KHDRBS1 (K Homology domain-containing protein), Felis catus

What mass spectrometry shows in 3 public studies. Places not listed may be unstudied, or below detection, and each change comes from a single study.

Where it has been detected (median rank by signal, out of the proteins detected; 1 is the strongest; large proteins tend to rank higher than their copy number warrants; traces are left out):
oocytes | no. 960 of 3200 (1 study)
renal medulla | no. 900 of 2400 (1 study)
renal cortex | no. 1200 of 2600 (1 study)
blood serum | no. 1000 of 1600 (1 study)